PRF2, Profilin-2 in Arabidopsis thaliana

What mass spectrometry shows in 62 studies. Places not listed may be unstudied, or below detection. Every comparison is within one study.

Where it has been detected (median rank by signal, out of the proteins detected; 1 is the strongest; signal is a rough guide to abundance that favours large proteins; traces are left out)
leaf trichomes | #130 of 940 (1 study)
whole plant | #400 of 4600 (5 studies, 360 to 2200)
seedling | #470 of 3900 (18 studies, middle half 350 to 720)
leaf | #410 of 2600 (14 studies, middle half 340 to 510)
root | #590 of 4800 (7 studies, 150 to 1600)
leaf epidermis | #520 of 3700 (1 study)
cultured cells | #530 of 3500 (3 studies, 320 to 910)
leaf epidermis (Arabidopsis thaliana with Fusarium graminearum) | #560 of 3600 (1 study)
shoot | #640 of 4100 (6 studies, 130 to 1500)
rosette | #600 of 3100 (4 studies, 420 to 710)
seedling (Arabidopsis thaliana with Actinacidiphila bryophytorum) | #580 of 2400 (1 study)
seedling (Arabidopsis thaliana with Actinacidiphila cocklensis) | #590 of 2400 (1 study)
seed | #1200 of 4600 (2 studies, 820 to 1600)
dry seed | #960 of 2800 (1 study)
cell suspension culture | #2400 of 4800 (1 study)

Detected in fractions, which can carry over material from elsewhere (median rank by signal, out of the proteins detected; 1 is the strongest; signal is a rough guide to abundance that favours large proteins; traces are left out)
hypocotyl, cytosol | #95 of 2900 (1 study)
cell suspension culture, soluble fraction | #380 of 6000 (1 study)
hypocotyl, membranes | #150 of 910 (1 study)
leaf, apoplastic fluid | #240 of 1300 (1 study)
leaf apoplast, apoplastic fluid (Arabidopsis thaliana with Albugo laibachii) | #330 of 2000 (1 study)
leaf apoplast, apoplastic fluid | #300 of 1400 (2 studies, 220 to 380)
leaf apoplast, apoplastic fluid (Arabidopsis thaliana with Albugo candida) | #500 of 2000 (1 study)
seed, monosomes | #1200 of 6300 (1 study)
root, plasma membrane | #1200 of 4800 (1 study)

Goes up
72 h vs 48 h after imbibition, in seeds of Arabidopsis thaliana Col-0: 1.8× (n=3)
150 mM NaCl for 2 days vs untreated, in Col-0, in seedlings of Arabidopsis thaliana Col-0: 2.1× (n=3)
light-grown vs dark-grown, in Arabidopsis thaliana cell suspension cultures: 1.5× (n=4)

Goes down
72 h white light vs 0 h (etiolated), in whole seedlings of Arabidopsis thaliana Col-0 grown 3 days in the dark: 1.5× (n=3)
rof1 rof2 double mutant vs wild type, both at 22 °C, in rof1 rof2 double mutant Arabidopsis thaliana seedlings vs wild-type Arabidopsis thaliana seedlings: 2.1× (n=3)

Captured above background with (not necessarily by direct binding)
FLAG-tagged wild-type HSP70-1 pull-down vs untagged control, in anti-FLAG pull-downs from roots of Arabidopsis thaliana fei1fei2 seedlings: 2.2× (n=6)